4-Pyridoxic acid

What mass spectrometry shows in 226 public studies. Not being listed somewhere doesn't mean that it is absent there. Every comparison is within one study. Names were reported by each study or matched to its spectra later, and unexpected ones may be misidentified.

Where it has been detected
- blood plasma (Homo sapiens) — 41 studies
- blood serum (Homo sapiens) — 15 studies
- blood plasma (Mus musculus) — 15 studies
- blood serum (Mus musculus) — 13 studies
- feces (Homo sapiens) — 11 studies
- liver (Mus musculus) — 10 studies
- infected red blood cells (Plasmodium falciparum with Homo sapiens) — 10 studies
- urine (Homo sapiens) — 9 studies
- cecal contents (Mus musculus) — 8 studies
- feces (Mus musculus) — 6 studies
- blood plasma (Rattus norvegicus) — 5 studies
- blood (Homo sapiens) — 4 studies
- kidney (Mus musculus) — 4 studies
- heart (Mus musculus) — 4 studies
- feces (microbial community with Homo sapiens) — 4 studies
- cerebrospinal fluid (Homo sapiens) — 3 studies
- CD8 T cells (Mus musculus) — 3 studies
- lung (Mus musculus) — 3 studies
- liver (Rattus norvegicus) — 3 studies
- skeletal muscle (Bos taurus) — 2 studies
- stomach cancer cell lines (Homo sapiens) — 2 studies
- thyroid cancer cells (Homo sapiens) — 2 studies
- urinary tract cancer cells (Homo sapiens) — 2 studies
- fibroblasts (Homo sapiens) — 2 studies
- liver (Homo sapiens) — 2 studies
- red blood cells (Homo sapiens) — 2 studies
- small intestine contents (Mus musculus) — 2 studies
- skeletal muscle (Mus musculus) — 2 studies
- brain (Mus musculus) — 2 studies
- cecum (Mus musculus) — 2 studies
- colon contents (Mus musculus) — 2 studies
- frontal cortex (Mus musculus) — 2 studies
- spleen (Mus musculus) — 2 studies
- right ventricle (Rattus norvegicus) — 2 studies
- cultured cells (Saccharomyces cerevisiae) — 2 studies
- eggs (Aedes albopictus) — 1 study
- edible part (Allium cepa) — 1 study
- merozoites (Babesia divergens) — 1 study
- L1 larva (Caenorhabditis elegans) — 1 study
- larva (Danio rerio) — 1 study
- whole body (Drosophila melanogaster) — 1 study
- head (Drosophila melanogaster) — 1 study
- whole body (Drosophila pseudoobscura) — 1 study
- whole body (Drosophila sechellia) — 1 study
- whole body (Drosophila simulans) — 1 study
- fruit (Eriobotrya japonica) — 1 study
- edible part (Glycine max) — 1 study
- autonomic ganglia cancer cell lines (Homo sapiens) — 1 study
- biliary tract cancer cell lines (Homo sapiens) — 1 study
- bone cancer cell lines (Homo sapiens) — 1 study
- breast cancer cell lines (Homo sapiens) — 1 study
- central nervous system cancer cell lines (Homo sapiens) — 1 study
- endometrium cancer cell lines (Homo sapiens) — 1 study
- haematopoietic and lymphoid cancer cell lines (Homo sapiens) — 1 study
- kidney cancer cell lines (Homo sapiens) — 1 study
- large intestine cancer cell lines (Homo sapiens) — 1 study
- liver cancer cell lines (Homo sapiens) — 1 study
- lung cancer cell lines (Homo sapiens) — 1 study
- esophagus cancer cell lines (Homo sapiens) — 1 study
- ovary cancer cell lines (Homo sapiens) — 1 study
- pancreas cancer cell lines (Homo sapiens) — 1 study
- pleura cancer cell lines (Homo sapiens) — 1 study
- prostate cancer cell lines (Homo sapiens) — 1 study
- salivary gland cancer cell lines (Homo sapiens) — 1 study
- skin cancer cell lines (Homo sapiens) — 1 study
- soft tissue cancer cell lines (Homo sapiens) — 1 study
- upper aerodigestive tract cancer cell lines (Homo sapiens) — 1 study
- pancreas (Homo sapiens) — 1 study
- keratinocytes (Homo sapiens) — 1 study
- pancreatic cyst fluid (Homo sapiens) — 1 study
- BeWo cells (Homo sapiens) — 1 study
- pluripotent stem cells (Homo sapiens) — 1 study
- neuroblastoma cell lines (Homo sapiens) — 1 study
- osteosarcoma cell lines (Homo sapiens) — 1 study
- ovarian cancer cell lines (Homo sapiens) — 1 study
- pancreatic cancer cell lines (Homo sapiens) — 1 study
- soft tissue sarcoma cells (Homo sapiens) — 1 study
- upper aerodigestive cancer cells (Homo sapiens) — 1 study
- blood serum (Homo sapiens with Plasmodium falciparum) — 1 study
- breast milk (Homo sapiens) — 1 study
- jejunum lumen (Homo sapiens) — 1 study
- HT-1080 cells (Homo sapiens) — 1 study
- HOG cells (Homo sapiens) — 1 study
- intestinal lumen (Homo sapiens) — 1 study
- stool (Homo sapiens) — 1 study
- thyroid (Homo sapiens) — 1 study
- fallopian tube epithelial cells (Homo sapiens) — 1 study
- ovarian cancer cells (Homo sapiens) — 1 study
- A375 cells (Homo sapiens) — 1 study
- A549 cells (Homo sapiens) — 1 study
- A549 cells (Homo sapiens with Rickettsia parkeri) — 1 study
- amniotic fluid (Homo sapiens) — 1 study
- CD8 CAR-T cells (Homo sapiens) — 1 study
- primary tumor (Homo sapiens) — 1 study
- metastatic tumor (Homo sapiens) — 1 study
- U2OS cells (Homo sapiens) — 1 study
- MDA-MB-453 cells (Homo sapiens) — 1 study
- HEK293 cells (Homo sapiens) — 1 study
- MIA PaCa-2 cells (Homo sapiens) — 1 study
- platelets (Homo sapiens) — 1 study
- red blood cells (Homo sapiens with Babesia divergens) — 1 study
- clear cell renal cell carcinoma (Homo sapiens) — 1 study
- kidney (Homo sapiens) — 1 study
- cerebellum (Homo sapiens) — 1 study
- lymphoblastoid cell lines (Homo sapiens) — 1 study
- liver (Macaca fascicularis) — 1 study
- blood serum (Macaca fascicularis) — 1 study
- hepatic portal vein serum (Macaca fascicularis) — 1 study
- cecal contents (Mesocricetus auratus) — 1 study
- gut (Mus musculus) — 1 study
- bone marrow (Mus musculus) — 1 study
- placenta (Mus musculus) — 1 study
- cecal contents (Mus musculus with Clostridioides difficile) — 1 study
- soft tissue sarcoma (Mus musculus) — 1 study
- cecal contents (Mus musculus with Bacteroides thetaiotaomicron with Collinsella aerofaciens with Eubacterium rectale with Parabacteroides distasonis with Edwardsiella tarda) — 1 study
- cecal contents (Mus musculus with Bacteroides thetaiotaomicron with Collinsella aerofaciens with Eubacterium rectale with Parabacteroides distasonis with Edwardsiella tarda with Clostridium sporogenes) — 1 study
- cecal contents (Mus musculus with Bacteroides thetaiotaomicron) — 1 study
- cecal contents (Mus musculus with Clostridium sporogenes) — 1 study
- feces (Mus musculus with Bacteroides thetaiotaomicron with Collinsella aerofaciens with Eubacterium rectale with Parabacteroides distasonis with Edwardsiella tarda) — 1 study
- feces (Mus musculus with Bacteroides thetaiotaomicron with Collinsella aerofaciens with Eubacterium rectale with Parabacteroides distasonis with Edwardsiella tarda with Clostridium sporogenes) — 1 study
- feces (Mus musculus with Bacteroides thetaiotaomicron) — 1 study
- feces (Mus musculus with Clostridium sporogenes) — 1 study
- feces (Mus musculus with Citrobacter portucalensis) — 1 study
- blood serum (Mus musculus with Bacteroides thetaiotaomicron with Collinsella aerofaciens with Eubacterium rectale with Parabacteroides distasonis with Edwardsiella tarda) — 1 study
- blood serum (Mus musculus with Bacteroides thetaiotaomicron with Collinsella aerofaciens with Eubacterium rectale with Parabacteroides distasonis with Edwardsiella tarda with Clostridium sporogenes) — 1 study
- blood serum (Mus musculus with Citrobacter portucalensis) — 1 study
- urine (Mus musculus) — 1 study
- urine (Mus musculus with Bacteroides thetaiotaomicron with Collinsella aerofaciens with Eubacterium rectale with Parabacteroides distasonis with Edwardsiella tarda) — 1 study
- urine (Mus musculus with Bacteroides thetaiotaomicron with Collinsella aerofaciens with Eubacterium rectale with Parabacteroides distasonis with Edwardsiella tarda with Clostridium sporogenes) — 1 study
- urine (Mus musculus with Bacteroides thetaiotaomicron) — 1 study
- urine (Mus musculus with Clostridium sporogenes) — 1 study
- urine (Mus musculus with Anaerostipes sp.) — 1 study
- urine (Mus musculus with Citrobacter portucalensis) — 1 study
- cecal contents (Mus musculus with Anaerostipes sp.) — 1 study
- cecal contents (Mus musculus with Citrobacter portucalensis) — 1 study
- feces (Mus musculus with Anaerostipes sp.) — 1 study
- blood serum (Mus musculus with Bacteroides thetaiotaomicron) — 1 study
- blood serum (Mus musculus with Clostridium sporogenes) — 1 study
- blood plasma (Mus musculus with Plasmodium chabaudi) — 1 study
- stress erythroid progenitors (Mus musculus) — 1 study
- red blood cells (Mus musculus) — 1 study
- colon (Mus musculus) — 1 study
- cecum (Mus musculus with Escherichia coli) — 1 study
- hematopoietic stem and progenitor cells (Mus musculus) — 1 study
- cecum (Mus musculus with microbial community) — 1 study
- cerebrospinal fluid (Mus musculus) — 1 study
- Fh1fl/fl cells (Mus musculus) — 1 study
- Fh1-/- cells (Mus musculus) — 1 study
- cecal contents (Mus musculus with Eggerthella lenta) — 1 study
- large intestine contents (Mus musculus) — 1 study
- large intestine contents (Mus musculus with Eggerthella lenta) — 1 study
- small intestine contents (Mus musculus with Eggerthella lenta) — 1 study
- cultured kidney cells (Mus musculus) — 1 study
- small intestine (Mus musculus) — 1 study
- embryonic liver (Mus musculus) — 1 study
- colon mucosa (Mus musculus) — 1 study
- extraocular muscle (Mus musculus) — 1 study
- CAR-T cells (Mus musculus) — 1 study
- CD8 CAR-T cells (Mus musculus) — 1 study
- bladder (Mus musculus) — 1 study
- quadriceps muscle (Mus musculus) — 1 study
- stomach contents (Mus musculus) — 1 study
- proximal small intestine contents (Mus musculus) — 1 study
- mid small intestine contents (Mus musculus) — 1 study
- distal small intestine contents (Mus musculus) — 1 study
- bone marrow-derived macrophages (Mus musculus with Escherichia coli) — 1 study
- cerebral cortex (Mus musculus) — 1 study
- lung tumor-derived cell lines (Mus musculus) — 1 study
- gastrocnemius muscle (Mus musculus) — 1 study
- astrocytes (Mus musculus) — 1 study
- edible part (Ocimum basilicum) — 1 study
- flag leaf (Oryza sativa) — 1 study
- leaf (Oryza sativa) — 1 study
- rumen fluid (Ovis aries) — 1 study
- fruit (Phoenix dactylifera) — 1 study
- cultured cells (Plasmodium falciparum) — 1 study
- infected red blood cells (Plasmodium falciparum) — 1 study
- amniotic fluid (Rattus norvegicus) — 1 study
- kidney (Rattus norvegicus) — 1 study
- colon (Rattus norvegicus) — 1 study
- ovary (Rattus norvegicus) — 1 study
- lung (Rattus norvegicus) — 1 study
- brown adipose tissue (Rattus norvegicus) — 1 study
- white adipose tissue (Rattus norvegicus) — 1 study
- leaf (Sisymbrium officinale) — 1 study
- edible part (Solanum lycopersicum) — 1 study
- edible part (Spinacia oleracea) — 1 study
- feces (Sus scrofa) — 1 study
- feces (Sus scrofa with Escherichia coli) — 1 study
- tail (Xenopus tropicalis) — 1 study
- edible part (Zea mays) — 1 study
- gut (microbial community with Mus musculus) — 1 study
- small intestine contents (microbial community with Mus musculus) — 1 study
- cecal contents (microbial community with Mus musculus) — 1 study
- cecal microbiota (microbial community) — 1 study
- feces (microbial community with Canis lupus familiaris) — 1 study
- feces (microbial community with Mus musculus) — 1 study

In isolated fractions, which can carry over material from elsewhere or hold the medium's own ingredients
- culture medium (Homo sapiens) — 2 studies
- BeWo cells, culture medium (Homo sapiens) — 1 study
- cardiac fibroblasts, culture medium (Homo sapiens) — 1 study
- CAR-T cells, culture medium (Homo sapiens) — 1 study
- erythrocyte culture medium, culture medium (Homo sapiens) — 1 study
- erythrocyte culture medium, culture medium (Homo sapiens with Babesia divergens) — 1 study
- cultured cells, culture medium (Phaeodactylum tricornutum) — 1 study
- cultured cells, culture medium (Veillonella parvula) — 1 study
- reactor water, culture medium (microbial community) — 1 study

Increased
- Snell dwarf vs normal, in plasma of fasted young adult female mice of the Snell line: 3.1-fold (n=8)
- Snell dwarf vs normal, in plasma of fasted young adult male mice of the Snell line: 2.5-fold (n=6)
- mdx vs wild type, both without stress, in blood plasma of adult male C57BL/10 wild-type and mdx mice: 2.8-fold (n=8)
- mdx vs wild type, both after scruff stress, in blood plasma of adult male C57BL/10 wild-type and mdx mice: 2-fold (n=8)
- immediately after sprint-interval exercise vs before exercise, in blood plasma of untrained adult men in the sprint-interval exercise arm: 1.6-fold (n=10)
- cholelithiasis with Liver-Gallbladder Damp-Heat syndrome vs healthy, in serum of adults with cholelithiasis vs serum of adults: 2.3-fold (n=28)
- six-member bacterial community vs germ-free, in cecal contents of adult male Swiss Webster mice: 1.7-fold (n=9)
- conventional microbiota vs germ-free, in cecal contents of adult male Swiss Webster mice: 2.2-fold (n=3)
- fiber-rich vs fiber-free diet, both colonized with 14SM, in cecal contents of BALB/c mice colonized with a 14-member synthetic human gut microbiota: 3.5-fold (n=4)
- 14SM colonization vs germ-free, both on fiber-rich diet, in cecal contents of BALB/c mice colonized with a 14-member synthetic human gut microbiota vs cecal contents of germ-free BALB/c mice: 3.2-fold (n=4)
- 12 days vs 0 days after inoculation, in spent medium from axenic Phaeodactylum tricornutum cultures: 69-fold (n=4)
- conventional microbiota vs germ-free, in feces of adult male Swiss Webster mice: 2-fold (n=3)
- age 24 months vs birth, in feces of infants and young children: 3.7-fold (n=40)
- high-cellulose purified diet vs low-fiber purified diet, both with anti-PD-1, in feces of female C57BL/6J mice bearing subcutaneous tumors: 2.5-fold (n=6)
- specific pathogen free microbiota vs germ-free, in feces of adult male C57BL/6 mice: 2.4-fold (n=6)
- specific-pathogen-free microbiota vs germ-free, in feces of adult C57BL/6 mice: 2.1-fold (n=6)
- Fh1 knockout vs Fh1fl/fl, both with non-targeting siRNA, in mouse Fh1-/- kidney-derived cell clones CL1 and CL19 vs mouse Fh1fl/fl kidney-derived cells: 3-fold (n=5)
- CHCHD10 S55L mutant vs wild type at 125 days, in heart tissue of mice: 3.9-fold (n=6)
- CHCHD10 S55L mutant vs wild type at 225 days, in heart tissue of mice: 6.3-fold (n=5)
- BAY 2402234 vs DMSO, in IDH1 R132H cells, in human HOG oligodendroglioma cells expressing IDH1 R132H: 1.5-fold (n=8)
- pregnancy day 18-20 vs nulliparous, in liver of female rats: 1.6-fold (n=6)
- lactation day 10 vs nulliparous, in liver of female rats: 2.2-fold (n=5)
- 24-month-old vs 3-month-old, in liver of male C57BL/6NCrl mice: 2.2-fold (n=7)
- ischemic acute kidney injury (24 h) vs sham surgery (24 h), in lung of adult male C57BL/6 mice: 1.7-fold (n=10)
- Berkeley sickle cell disease model vs wild type, in spleen of aged C57BL/6 mice: 1.7-fold (n=8)
- cholelithiasis with Liver-Gallbladder Damp-Heat syndrome vs healthy, in urine of adults with cholelithiasis vs urine of adults: 2.3-fold (n=28)

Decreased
- Rickettsia parkeri infection (4 days) vs mock-infected, in human A549 cells: 1.6-fold (n=5)
- Plasmodium falciparum malaria vs before infection, in serum of children: 1.8-fold (n=99)
- Sirt2 knockout vs wild type, in CD8+ T cells purified from mouse spleen and stimulated with anti-CD3 for 72 h: 2.8-fold (n=4)
- 30 h after C. difficile challenge vs before challenge, in cecal content of cefoperazone-treated adult C57BL/6 mice: 5.7-fold (n=7)
- amoxicillin vs vehicle, in luminal contents of the colon of C57BL/6 mice: 2-fold (n=5)
- Babesia divergens infection vs uninfected, in culture supernatant of human A+ erythrocyte cultures: 9.4-fold (n=5)
- RYL-552 (10x IC50, 2.5 h) vs untreated, in MACS-purified trophozoite-stage Plasmodium falciparum-infected red blood cells from culture: 2.9-fold (n=3)
- ischemia-reperfusion injury vs sham, in kidney of adult male C57BL/6 mice: 6-fold (n=4)
- ndufs2-/- vs wild type, in whole 7-day-old zebrafish larvae: 5.8-fold (n=3)
- involution day 4 vs lactation day 10, in liver of female rats: 1.7-fold (n=4)
- involution day 6 vs lactation day 10, in liver of female rats: 1.8-fold (n=5)
- involution day 8 vs lactation day 10, in liver of female rats: 1.7-fold (n=5)
- involution day 10 vs lactation day 10, in liver of female rats: 2.1-fold (n=4)
- 11 Gy irradiation vs no irradiation, both after saline infusion, in liver of adult mice: 3.9-fold (n=4)
- pasture-finished vs grain-finished, in cooked pectoralis profundus muscle of Black Angus cattle: 1.8-fold (n=18)
- five-member bacterial community vs germ-free, in urine of adult male Swiss Webster mice: 1.9-fold (n=3)
- conventional microbiota vs germ-free, in urine of adult male Swiss Webster mice: 2.2-fold (n=3)

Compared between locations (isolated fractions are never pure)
- ccRCC tumour vs adjacent normal kidney, both sampled intraoperatively in vivo, in Homo sapiens: 4.8-fold lower (n=5)